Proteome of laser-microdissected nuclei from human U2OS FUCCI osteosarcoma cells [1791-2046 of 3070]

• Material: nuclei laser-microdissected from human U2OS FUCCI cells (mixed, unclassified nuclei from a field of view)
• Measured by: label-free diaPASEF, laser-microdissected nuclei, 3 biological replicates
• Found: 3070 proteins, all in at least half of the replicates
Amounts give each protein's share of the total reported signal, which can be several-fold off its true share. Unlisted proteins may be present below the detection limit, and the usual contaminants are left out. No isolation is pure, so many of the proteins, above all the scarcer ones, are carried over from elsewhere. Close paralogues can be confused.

TAF9/TAF9B (Transcription initiation factor TFIID subunit 9) [Q16594]: 95 ppm, known location: nucleus; GIPC1 (PDZ domain-containing protein GIPC1) [O14908]: 95 ppm, known location: cytoplasm and membrane; PIGK (GPI-anchor transamidase) [Q92643]: 95 ppm, known location: endoplasmic reticulum; SCRIB (Protein scribble homolog) [Q14160]: 95 ppm, known location: cell membrane and cell junction; PYGL (Glycogen phosphorylase, liver form) [P06737]: 95 ppm, known location: cytoplasm and cytosol; LRP1 (Prolow-density lipoprotein receptor-related protein 1) [Q07954]: 95 ppm, known location: cell membrane and membrane; CHD2 (Chromodomain-helicase-DNA-binding protein 2) [O14647]: 95 ppm, known location: nucleus; CHMP4B (Charged multivesicular body protein 4b) [Q9H444]: 95 ppm, known location: cytoplasm and cytosol; UNG (Uracil-DNA glycosylase) [P13051]: 94 ppm, known location: mitochondrion and nucleus; QRICH1 (Transcriptional regulator QRICH1) [Q2TAL8]: 94 ppm, known location: nucleus and cytoplasm; ALG1 (Chitobiosyldiphosphodolichol beta-mannosyltransferase) [Q9BT22]: 94 ppm, known location: endoplasmic reticulum; MIA2 (Melanoma inhibitory activity protein 2) [Q96PC5]: 94 ppm, known location: endoplasmic reticulum; CUX1 (Homeobox protein cut-like 1) [P39880]: 94 ppm, known location: nucleus; NKRF (NF-kappa-B-repressing factor) [O15226]: 94 ppm, known location: nucleus and nucleolus; COMMD2 (COMM domain-containing protein 2) [Q86X83]: 94 ppm, known location: cytoplasm; TOX4 (TOX high mobility group box family member 4) [O94842]: 94 ppm, known location: nucleus and chromosome; SPTLC2 (Serine palmitoyltransferase 2) [O15270]: 94 ppm, known location: endoplasmic reticulum.
WDR26 (WD repeat-containing protein 26) [Q9H7D7]: 94 ppm, known location: cytoplasm and nucleus; CDH2 (Cadherin-2) [P19022]: 94 ppm, known location: cell membrane and sarcolemma; PAM16 (Mitochondrial import inner membrane translocase subunit TIM16) [Q9Y3D7]: 93 ppm, known location: mitochondrion; MRPS23 (Small ribosomal subunit protein mS23) [Q9Y3D9]: 93 ppm, known location: mitochondrion; PARK7 (Parkinson disease protein 7) [Q99497]: 93 ppm, known location: cell membrane and cytoplasm; PBRM1 (Protein polybromo-1) [Q86U86]: 93 ppm, known location: nucleus; ACOT2/ACOT1 (Acyl-coenzyme A thioesterase 2, mitochondrial) [P49753]: 93 ppm, known location: mitochondrion; UTP11 (Probable U3 small nucleolar RNA-associated protein 11) [Q9Y3A2]: 93 ppm, known location: nucleus and nucleolus; SEPHS1 (Selenide, water dikinase 1) [P49903]: 93 ppm, known location: cell membrane and nucleus; METTL3 (N(6)-adenosine-methyltransferase catalytic subunit METTL3) [Q86U44]: 93 ppm, known location: nucleus and cytoplasm; SUGT1 (Protein SGT1 homolog) [Q9Y2Z0]: 93 ppm, known location: cytoplasm and nucleus; GNE (Bifunctional UDP-N-acetylglucosamine 2-epimerase/N-acetylmannosamine kinase) [Q9Y223]: 93 ppm, known location: cytoplasm and cytosol; PAK2 (Serine/threonine-protein kinase PAK 2) [Q13177]: 93 ppm, known location: cytoplasm and nucleus; FLOT1 (Flotillin-1) [O75955]: 92 ppm, known location: cell membrane and endosome; MCM3AP (Germinal-center associated nuclear protein) [O60318]: 92 ppm, known location: nucleus and nuclear pore complex; MRPL39 (Large ribosomal subunit protein mL39) [Q9NYK5]: 92 ppm, known location: mitochondrion; PFKM (ATP-dependent 6-phosphofructokinase, muscle type) [P08237]: 92 ppm, known location: cytoplasm.
SEPTIN6/SEPTIN8/SEPTIN11 (Septin-6) [Q14141]: 92 ppm, known location: cytoplasm and cytoskeleton; FBLL1/FBL (RNA 2'-O-methyltransferase FBLL1) [A6NHQ2]: 92 ppm, known location: nucleus and nucleolus; MED14 (Mediator of RNA polymerase II transcription subunit 14) [O60244]: 92 ppm, known location: nucleus; DCTN1 (Dynactin subunit 1) [Q14203]: 92 ppm, known location: cytoplasm and cytoskeleton; NDUFB10 (NADH dehydrogenase [ubiquinone] 1 beta subcomplex subunit 10) [O96000]: 92 ppm, known location: mitochondrion; SCAF1 (Splicing factor, arginine/serine-rich 19) [Q9H7N4]: 92 ppm, known location: nucleus; UAP1/UAP1L1 (UDP-N-acetylhexosamine pyrophosphorylase) [Q16222]: 92 ppm, known location: cytoplasm and cytosol; POLR2L (DNA-directed RNA polymerases I, II, and III subunit RPABC5) [P62875]: 92 ppm, known location: nucleus and nucleolus; SEPTIN2 (Septin-2) [Q15019]: 92 ppm, known location: cytoplasm and cytoskeleton; HUWE1 (E3 ubiquitin-protein ligase HUWE1) [Q7Z6Z7]: 91 ppm, known location: cytoplasm and nucleus; MLLT1 (Protein ENL) [Q03111]: 91 ppm, known location: nucleus; PGAM1 (Phosphoglycerate mutase 1) [P18669]: 91 ppm; MRPS27 (Small ribosomal subunit protein mS27) [Q92552]: 91 ppm, known location: cytoplasm and mitochondrion; STRBP (Spermatid perinuclear RNA-binding protein) [Q96SI9]: 91 ppm, known location: cytoplasm; SLC27A4 (Long-chain fatty acid transport protein 4) [Q6P1M0]: 91 ppm, known location: endoplasmic reticulum; SUN2 (SUN domain-containing protein 2) [Q9UH99]: 91 ppm, known location: nucleus and endosome membrane; SCAF8 (SR-related and CTD-associated factor 8) [Q9UPN6]: 91 ppm, known location: nucleus.
AKAP17A (A-kinase anchor protein 17A) [Q02040]: 91 ppm, known location: nucleus; RPP25L (Ribonuclease P protein subunit p25-like protein) [Q8N5L8]: 91 ppm, known location: nucleus; DHX30 (ATP-dependent RNA helicase DHX30) [Q7L2E3]: 91 ppm, known location: cytoplasm and mitochondrion; MNAT1 (CDK-activating kinase assembly factor MAT1) [P51948]: 91 ppm, known location: nucleus; ARID1B (AT-rich interactive domain-containing protein 1B) [Q8NFD5]: 91 ppm, known location: nucleus; DHX40 (Probable ATP-dependent RNA helicase DHX40) [Q8IX18]: 91 ppm; HIRA (Protein HIRA) [P54198]: 90 ppm, known location: nucleus and pml body; TMED2 (Transmembrane emp24 domain-containing protein 2) [Q15363]: 90 ppm, known location: cytoplasmic vesicle membrane and cytoplasmic vesicle; IDH3A (Isocitrate dehydrogenase [NAD] subunit alpha, mitochondrial) [P50213]: 90 ppm, known location: mitochondrion; PLCB3 (1-phosphatidylinositol 4,5-bisphosphate phosphodiesterase beta-3) [Q01970]: 90 ppm, known location: cytoplasm and membrane; RAB32 (Ras-related protein Rab-32) [Q13637]: 90 ppm, known location: mitochondrion and cytoplasmic vesicle; INTS12 (Integrator complex subunit 12) [Q96CB8]: 90 ppm, known location: nucleus; SLC27A1 (Long-chain fatty acid transport protein 1) [Q6PCB7]: 90 ppm, known location: cell membrane and endomembrane system; NSUN5 (28S rRNA (cytosine-C(5))-methyltransferase) [Q96P11]: 90 ppm, known location: nucleus and nucleolus; MED20 (Mediator of RNA polymerase II transcription subunit 20) [Q9H944]: 90 ppm, known location: nucleus; PIGS (GPI-anchor transamidase component PIGS) [Q96S52]: 90 ppm, known location: endoplasmic reticulum; SUV39H1 (Histone-lysine N-methyltransferase SUV39H1) [O43463]: 90 ppm, known location: nucleus and nucleoplasm.
YWHAQ (14-3-3 protein theta) [P27348]: 90 ppm, known location: cytoplasm; GEMIN4 (Gem-associated protein 4) [P57678]: 90 ppm, known location: cytoplasm and nucleus; NEMP1 (Nuclear envelope integral membrane protein 1) [O14524]: 90 ppm, known location: nucleus; USP10 (Ubiquitin carboxyl-terminal hydrolase 10) [Q14694]: 90 ppm, known location: cytoplasm and nucleus; DNAJB6 (DnaJ homolog subfamily B member 6) [O75190]: 90 ppm, known location: cytoplasm and perinuclear region; DHX36 (ATP-dependent DNA/RNA helicase DHX36) [Q9H2U1]: 90 ppm, known location: nucleus and cytoplasm; UFM1 (Ubiquitin-fold modifier 1) [P61960]: 90 ppm, known location: nucleus and cytoplasm; MARS1 (Methionine--tRNA ligase, cytoplasmic) [P56192]: 90 ppm, known location: cytoplasm and cytosol; FOXP1 (Forkhead box protein P1) [Q9H334]: 89 ppm, known location: nucleus; AZGP1 (Zinc-alpha-2-glycoprotein) [P25311]: 89 ppm, known location: secreted; S100A9 (Protein S100-A9) [P06702]: 89 ppm, known location: secreted and cytoplasm; LARS1 (Leucine--tRNA ligase, cytoplasmic) [Q9P2J5]: 89 ppm, known location: cytoplasm; MRPS34 (Small ribosomal subunit protein mS34) [P82930]: 89 ppm, known location: mitochondrion; ZFP91 (E3 ubiquitin-protein ligase ZFP91) [Q96JP5]: 89 ppm, known location: nucleus; BLVRA (Biliverdin reductase A) [P53004]: 89 ppm, known location: cytoplasm and cytosol; PHIP (PH-interacting protein) [Q8WWQ0]: 89 ppm, known location: nucleus; HTRA2 (Serine protease HTRA2, mitochondrial) [O43464]: 89 ppm, known location: mitochondrion and endoplasmic reticulum.
NDUFS3 (NADH dehydrogenase [ubiquinone] iron-sulfur protein 3, mitochondrial) [O75489]: 89 ppm, known location: mitochondrion; SNX2 (Sorting nexin-2) [O60749]: 89 ppm, known location: early endosome membrane and cell projection; REEP5 (Receptor expression-enhancing protein 5) [Q00765]: 89 ppm, known location: endoplasmic reticulum and sarcoplasmic reticulum membrane; FAM133B (Protein FAM133B) [Q5BKY9]: 89 ppm; MAX (Protein max) [P61244]: 88 ppm, known location: nucleus and cell projection; PRAME (Melanoma antigen preferentially expressed in tumors) [P78395]: 88 ppm, known location: nucleus and chromosome; POLR3F (DNA-directed RNA polymerase III subunit RPC6) [Q9H1D9]: 88 ppm, known location: nucleus; YARS2 (Tyrosine--tRNA ligase, mitochondrial) [Q9Y2Z4]: 88 ppm, known location: mitochondrion; ANAPC7 (Anaphase-promoting complex subunit 7) [Q9UJX3]: 88 ppm, known location: cytoplasm and cytoskeleton; KLC1 (Kinesin light chain 1) [Q07866]: 88 ppm, known location: cell projection and growth cone; LDB1 (LIM domain-binding protein 1) [Q86U70]: 88 ppm, known location: nucleus; MRPL21 (Large ribosomal subunit protein bL21m) [Q7Z2W9]: 88 ppm, known location: mitochondrion; SEH1L (Nucleoporin SEH1) [Q96EE3]: 88 ppm, known location: chromosome and centromere; CPS1 (Carbamoyl-phosphate synthase [ammonia], mitochondrial) [P31327]: 88 ppm, known location: mitochondrion and nucleus; TBP (TATA-box-binding protein) [P20226]: 88 ppm, known location: nucleus; FOSL2 (Fos-related antigen 2) [P15408]: 88 ppm, known location: nucleus; RRM1 (Ribonucleoside-diphosphate reductase large subunit) [P23921]: 88 ppm, known location: cytoplasm.
CSRP1 (Cysteine and glycine-rich protein 1) [P21291]: 88 ppm, known location: nucleus; HYOU1 (Hypoxia up-regulated protein 1) [Q9Y4L1]: 88 ppm, known location: endoplasmic reticulum; ECH1 (Delta(3,5)-Delta(2,4)-dienoyl-CoA isomerase, mitochondrial) [Q13011]: 87 ppm, known location: mitochondrion and peroxisome; CENPB (Major centromere autoantigen B) [P07199]: 87 ppm, known location: nucleus and chromosome; TSG101 (Tumor susceptibility gene 101 protein) [Q99816]: 87 ppm, known location: cytoplasm and early endosome membrane; IDI1 (Isopentenyl-diphosphate Delta-isomerase 1) [Q13907]: 87 ppm, known location: peroxisome; NUP35 (Nucleoporin NUP35) [Q8NFH5]: 87 ppm, known location: nucleus and nuclear pore complex; RAB3GAP2 (Rab3 GTPase-activating protein non-catalytic subunit) [Q9H2M9]: 87 ppm, known location: cytoplasm and endoplasmic reticulum; NR2C2 (Nuclear receptor subfamily 2 group C member 2) [P49116]: 87 ppm, known location: nucleus; FHL1 (Four and a half LIM domains protein 1) [Q13642]: 87 ppm, known location: cytoplasm and nucleus; MBD2 (Methyl-CpG-binding domain protein 2) [Q9UBB5]: 87 ppm, known location: nucleus and chromosome; PHF14 (PHD finger protein 14) [O94880]: 87 ppm, known location: nucleus and chromosome; MRPL11 (Large ribosomal subunit protein uL11m) [Q9Y3B7]: 87 ppm, known location: mitochondrion; DDX31 (ATP-dependent DNA helicase DDX31) [Q9H8H2]: 87 ppm, known location: nucleus and nucleolus; ARID2 (AT-rich interactive domain-containing protein 2) [Q68CP9]: 87 ppm, known location: nucleus; CCDC59 (Thyroid transcription factor 1-associated protein 26) [Q9P031]: 87 ppm, known location: nucleus; LYPLA1 (Acyl-protein thioesterase 1) [O75608]: 87 ppm, known location: cytoplasm and cell membrane.
CENPC (Centromere protein C) [Q03188]: 86 ppm, known location: nucleus and chromosome; COPZ1 (Coatomer subunit zeta-1) [P61923]: 86 ppm, known location: cytoplasm and Golgi; PAPSS2 (Bifunctional 3'-phosphoadenosine 5'-phosphosulfate synthase 2) [O95340]: 86 ppm; ARPC5L (Actin-related protein 2/3 complex subunit 5-like protein) [Q9BPX5]: 86 ppm, known location: cytoplasm and cytoskeleton; MRPL43 (Large ribosomal subunit protein mL43) [Q8N983]: 86 ppm, known location: mitochondrion; CDKN2AIP (CDKN2A-interacting protein) [Q9NXV6]: 86 ppm, known location: nucleus and nucleoplasm; NUP188 (Nucleoporin NUP188) [Q5SRE5]: 86 ppm, known location: nucleus and nuclear pore complex; HGS (Hepatocyte growth factor-regulated tyrosine kinase substrate) [O14964]: 86 ppm, known location: cytoplasm and early endosome membrane; EDC4 (Enhancer of mRNA-decapping protein 4) [Q6P2E9]: 86 ppm, known location: cytoplasm and p-body; VPS4A (Vacuolar protein sorting-associated protein 4A) [Q9UN37]: 86 ppm, known location: late endosome membrane and midbody; WDR11 (WD repeat-containing protein 11) [Q9BZH6]: 86 ppm, known location: cytoplasm and cytoskeleton; AIMP2 (Aminoacyl tRNA synthase complex-interacting multifunctional protein 2) [Q13155]: 86 ppm, known location: cytoplasm and cytosol; ACTR1A (Alpha-centractin) [P61163]: 86 ppm, known location: cytoplasm and cytoskeleton; CDC42 (Cell division control protein 42 homolog) [P60953]: 85 ppm, known location: cell membrane and cytoplasm; LMO7 (LIM domain only protein 7) [Q8WWI1]: 85 ppm; L2HGDH (L-2-hydroxyglutarate dehydrogenase, mitochondrial) [Q9H9P8]: 85 ppm, known location: mitochondrion; INTS10 (Integrator complex subunit 10) [Q9NVR2]: 85 ppm, known location: nucleus.
SLC30A7 (Zinc transporter 7) [Q8NEW0]: 85 ppm, known location: Golgi and cytoplasmic vesicle; MRPL22 (Large ribosomal subunit protein uL22m) [Q9NWU5]: 85 ppm, known location: mitochondrion; MED12 (Mediator of RNA polymerase II transcription subunit 12) [Q93074]: 85 ppm, known location: nucleus; NME2 (Nucleoside diphosphate kinase B) [P22392]: 85 ppm, known location: cytoplasm and cell projection; COL4A2 (Collagen alpha-2(IV) chain) [P08572]: 85 ppm, known location: secreted and extracellular space; TRIM56 (E3 ubiquitin-protein ligase TRIM56) [Q9BRZ2]: 85 ppm, known location: cytoplasm; CTCF (Transcriptional repressor CTCF) [P49711]: 85 ppm, known location: nucleus and nucleoplasm; ERCC2 (General transcription and DNA repair factor IIH helicase subunit XPD) [P18074]: 85 ppm, known location: nucleus and cytoplasm; PAXBP1 (PAX3- and PAX7-binding protein 1) [Q9Y5B6]: 84 ppm, known location: nucleus; SP100 (Nuclear autoantigen Sp-100) [P23497]: 84 ppm, known location: nucleus and pml body; CUL5 (Cullin-5) [Q93034]: 84 ppm, known location: nucleus; STX8 (Syntaxin-8) [Q9UNK0]: 84 ppm, known location: membrane; TCF12 (Transcription factor 12) [Q99081]: 84 ppm, known location: nucleus; ZNF22 (Zinc finger protein 22) [P17026]: 84 ppm, known location: nucleus; INCENP (Inner centromere protein) [Q9NQS7]: 84 ppm, known location: nucleus and chromosome; LRRC47 (Leucine-rich repeat-containing protein 47) [Q8N1G4]: 84 ppm; PTMA (Prothymosin alpha) [P06454]: 84 ppm, known location: nucleus.
NCBP2 (Nuclear cap-binding protein subunit 2) [P52298]: 84 ppm, known location: nucleus and cytoplasm; BAIAP2 (BAR/IMD domain-containing adapter protein 2) [Q9UQB8]: 84 ppm, known location: cytoplasm and membrane; RPS27L (Ribosomal protein eS27-like) [Q71UM5]: 84 ppm; TUBB3 (Tubulin beta-3 chain) [Q13509]: 83 ppm, known location: cytoplasm and cytoskeleton; CSTB (Cystatin-B) [P04080]: 83 ppm, known location: cytoplasm and nucleus; MAP1A (Microtubule-associated protein 1A) [P78559]: 83 ppm, known location: cytoplasm and cytoskeleton; PPP1R8 (Nuclear inhibitor of protein phosphatase 1) [Q12972]: 83 ppm, known location: nucleus and cytoplasm; MED18 (Mediator of RNA polymerase II transcription subunit 18) [Q9BUE0]: 83 ppm, known location: nucleus; TMEM126A (Transmembrane protein 126A) [Q9H061]: 83 ppm, known location: mitochondrion; ATP6AP1 (V-type proton ATPase subunit S1) [Q15904]: 83 ppm, known location: endoplasmic reticulum and cytoplasmic vesicle; SAP30BP (SAP30-binding protein) [Q9UHR5]: 83 ppm, known location: nucleus; CIZ1 (Cip1-interacting zinc finger protein) [Q9ULV3]: 83 ppm, known location: nucleus; ZNF609 (Zinc finger protein 609) [O15014]: 83 ppm, known location: nucleus; GCC2 (GRIP and coiled-coil domain-containing protein 2) [Q8IWJ2]: 83 ppm, known location: cytoplasm and Golgi; RAD51C (DNA repair protein RAD51 homolog 3) [O43502]: 83 ppm, known location: nucleus and cytoplasm; BRPF1 (Peregrin) [P55201]: 83 ppm, known location: nucleus and chromosome; RPRD1A (Regulation of nuclear pre-mRNA domain-containing protein 1A) [Q96P16]: 83 ppm, known location: nucleus.
RCN2 (Reticulocalbin-2) [Q14257]: 83 ppm, known location: endoplasmic reticulum; NPEPPS (Puromycin-sensitive aminopeptidase) [P55786]: 83 ppm, known location: cytoplasm and cytosol; NUP43 (Nucleoporin Nup43) [Q8NFH3]: 83 ppm, known location: chromosome and centromere; SREK1 (Splicing regulatory glutamine/lysine-rich protein 1) [Q8WXA9]: 83 ppm, known location: nucleus; WBP4 (WW domain-binding protein 4) [O75554]: 83 ppm, known location: nucleus; LNPK (Endoplasmic reticulum junction formation protein lunapark) [Q9C0E8]: 82 ppm, known location: endoplasmic reticulum; BROX (BRO1 domain-containing protein BROX) [Q5VW32]: 82 ppm, known location: nucleus; STAG2 (Cohesin subunit SA-2) [Q8N3U4]: 82 ppm, known location: nucleus and chromosome; EIF1B/EIF1 (Eukaryotic translation initiation factor 1b) [O60739]: 82 ppm; BAZ2A (Bromodomain adjacent to zinc finger domain protein 2A) [Q9UIF9]: 82 ppm, known location: nucleus and nucleolus; CLSPN (Claspin) [Q9HAW4]: 82 ppm, known location: nucleus; TAPBP (Tapasin) [O15533]: 82 ppm, known location: endoplasmic reticulum; PEX3 (Peroxisomal biogenesis factor 3) [P56589]: 82 ppm, known location: peroxisome; ENY2 (Transcription and mRNA export factor ENY2) [Q9NPA8]: 82 ppm, known location: nucleus and nucleoplasm; LGALS3BP (Galectin-3-binding protein) [Q08380]: 82 ppm, known location: secreted and extracellular space; ACACA (Acetyl-CoA carboxylase 1) [Q13085]: 82 ppm, known location: cytoplasm and cytosol; POLR2H (DNA-directed RNA polymerases I, II, and III subunit RPABC3) [P52434]: 82 ppm, known location: nucleus and nucleolus.
PFKP (ATP-dependent 6-phosphofructokinase, platelet type) [Q01813]: 82 ppm, known location: cytoplasm; ATAD3B/ATAD3A (ATPase family AAA domain-containing protein 3B) [Q5T9A4]: 82 ppm, known location: mitochondrion; EZH2 (Histone-lysine N-methyltransferase EZH2) [Q15910]: 82 ppm, known location: nucleus; ARF5 (ADP-ribosylation factor 5) [P84085]: 82 ppm, known location: Golgi and cytoplasm; CBFB (Core-binding factor subunit beta) [Q13951]: 81 ppm, known location: nucleus; GCLM (Glutamate--cysteine ligase regulatory subunit) [P48507]: 81 ppm; OXCT1 (Succinyl-CoA:3-ketoacid coenzyme A transferase 1, mitochondrial) [P55809]: 81 ppm, known location: mitochondrion; AIP (AH receptor-interacting protein) [O00170]: 81 ppm, known location: cytoplasm; TENT4B (Terminal nucleotidyltransferase 4B) [Q8NDF8]: 81 ppm, known location: nucleus and nucleolus; FAF1 (FAS-associated factor 1) [Q9UNN5]: 81 ppm, known location: nucleus; USP28 (Ubiquitin carboxyl-terminal hydrolase 28) [Q96RU2]: 81 ppm, known location: nucleus and nucleoplasm; SLAIN2 (SLAIN motif-containing protein 2) [Q9P270]: 81 ppm, known location: cytoplasm and cytoskeleton; BRD3 (Bromodomain-containing protein 3) [Q15059]: 81 ppm, known location: nucleus and chromosome; GNPDA1 (Glucosamine-6-phosphate deaminase 1) [P46926]: 81 ppm, known location: cytoplasm; CTNND1 (Catenin delta-1) [O60716]: 81 ppm, known location: cell junction and adherens junction; YBX3 (Y-box-binding protein 3) [P16989]: 81 ppm, known location: cytoplasm and nucleus; ABCF1 (ATP-binding cassette sub-family F member 1) [Q8NE71]: 81 ppm, known location: cytoplasm and nucleus.
SLC1A4 (Neutral amino acid transporter A) [P43007]: 81 ppm, known location: membrane and melanosome; BRIP1 (Fanconi anemia group J protein) [Q9BX63]: 81 ppm, known location: nucleus and cytoplasm; DECR1 (2,4-dienoyl-CoA reductase [(3E)-enoyl-CoA-producing], mitochondrial) [Q16698]: 81 ppm, known location: mitochondrion; NSMCE4A (Non-structural maintenance of chromosomes element 4 homolog A) [Q9NXX6]: 81 ppm, known location: nucleus and chromosome; RTF2 (Replication termination factor 2) [Q9BY42]: 81 ppm, known location: chromosome; BEND3 (BEN domain-containing protein 3) [Q5T5X7]: 81 ppm, known location: nucleus and nucleolus; FKBP2 (Peptidyl-prolyl cis-trans isomerase FKBP2) [P26885]: 80 ppm, known location: endoplasmic reticulum; CDCA5 (Sororin) [Q96FF9]: 80 ppm, known location: nucleus and chromosome; CMBL (Carboxymethylenebutenolidase homolog) [Q96DG6]: 80 ppm, known location: cytoplasm and cytosol; RIOX2 (Ribosomal oxygenase 2) [Q8IUF8]: 80 ppm, known location: nucleus and nucleolus; MTA3 (Metastasis-associated protein MTA3) [Q9BTC8]: 80 ppm, known location: nucleus and cytoplasm; CSNK1E (Casein kinase I isoform epsilon) [P49674]: 80 ppm, known location: cytoplasm and nucleus; TYMS (Thymidylate synthase) [P04818]: 80 ppm, known location: nucleus and cytoplasm; HINT2 (Adenosine 5'-monophosphoramidase HINT2) [Q9BX68]: 80 ppm, known location: mitochondrion; LARP1 (La-related protein 1) [Q6PKG0]: 80 ppm, known location: cytoplasm and cytoplasmic granule; C1QBP (Complement component 1 Q subcomponent-binding protein, mitochondrial) [Q07021]: 80 ppm, known location: mitochondrion and nucleus; ADD3 (Gamma-adducin) [Q9UEY8]: 80 ppm, known location: cytoplasm and cytoskeleton.
MFGE8 (Lactadherin) [Q08431]: 80 ppm, known location: membrane and secreted; BBX (HMG box transcription factor BBX) [Q8WY36]: 80 ppm, known location: nucleus; TRMT5 (tRNA (guanine(37)-N(1))-methyltransferase) [Q32P41]: 79 ppm, known location: mitochondrion and nucleus; MRPL17 (Large ribosomal subunit protein bL17m) [Q9NRX2]: 79 ppm, known location: mitochondrion; CLUH (Clustered mitochondria protein homolog) [O75153]: 79 ppm, known location: cytoplasm and cytoplasmic granule; COPE (Coatomer subunit epsilon) [O14579]: 79 ppm, known location: cytoplasm and Golgi; CLU (Clusterin) [P10909]: 79 ppm, known location: secreted and cytoplasm; TRMT10C (tRNA methyltransferase 10 homolog C) [Q7L0Y3]: 79 ppm, known location: mitochondrion; YKT6 (Synaptobrevin homolog YKT6) [O15498]: 79 ppm, known location: cytoplasm and cytosol; SMC6 (Structural maintenance of chromosomes protein 6) [Q96SB8]: 79 ppm, known location: nucleus and chromosome; KNTC1 (Kinetochore-associated protein 1) [P50748]: 79 ppm, known location: cytoplasm and nucleus; GATD1 (Glutamine amidotransferase-like class 1 domain-containing protein 1) [Q8NB37]: 79 ppm, known location: secreted and early endosome; ARVCF (Splicing regulator ARVCF) [O00192]: 79 ppm, known location: cell junction and adherens junction; NSD2 (Histone-lysine N-methyltransferase NSD2) [O96028]: 79 ppm, known location: nucleus and chromosome; CENPU (Centromere protein U) [Q71F23]: 79 ppm, known location: cytoplasm and nucleus; TP53I3 (Quinone oxidoreductase PIG3) [Q53FA7]: 79 ppm; ALDH1B1 (Aldehyde dehydrogenase X, mitochondrial) [P30837]: 79 ppm, known location: mitochondrion.
HDGFL3 (Hepatoma-derived growth factor-related protein 3) [Q9Y3E1]: 79 ppm, known location: nucleus; COG5 (Conserved oligomeric Golgi complex subunit 5) [Q9UP83]: 78 ppm, known location: cytoplasm and cytosol; PGM3 (Phosphoacetylglucosamine mutase) [O95394]: 78 ppm; SPEN (Msx2-interacting protein) [Q96T58]: 78 ppm, known location: nucleus; RDX (Radixin) [P35241]: 78 ppm, known location: cell membrane and cytoplasm; CCDC175 (Coiled-coil domain-containing protein 175) [P0C221]: 78 ppm; ABHD12 (Lysophosphatidylserine lipase ABHD12) [Q8N2K0]: 78 ppm, known location: endoplasmic reticulum; COMMD4 (COMM domain-containing protein 4) [Q9H0A8]: 78 ppm, known location: cytoplasm and nucleus; RRM2B (Ribonucleoside-diphosphate reductase subunit M2 B) [Q7LG56]: 78 ppm, known location: cytoplasm and nucleus; ECPAS (Proteasome adapter and scaffold protein ECM29) [Q5VYK3]: 78 ppm, known location: endoplasmic reticulum and endosome; RAB13 (Ras-related protein Rab-13) [P51153]: 78 ppm, known location: cell membrane and cytoplasmic vesicle membrane; SUN1 (SUN domain-containing protein 1) [O94901]: 78 ppm, known location: nucleus; SEC16A (Protein transport protein Sec16A) [O15027]: 78 ppm, known location: endoplasmic reticulum and Golgi; DDX55 (ATP-dependent RNA helicase DDX55) [Q8NHQ9]: 78 ppm, known location: nucleus and nucleoplasm; GSTO1 (Glutathione S-transferase omega-1) [P78417]: 78 ppm, known location: cytoplasm and cytosol; PBDC1 (Protein PBDC1) [Q9BVG4]: 78 ppm; EXOSC1 (Exosome complex component CSL4) [Q9Y3B2]: 77 ppm, known location: nucleus and nucleolus.
MRPL41 (Large ribosomal subunit protein mL41) [Q8IXM3]: 77 ppm, known location: mitochondrion.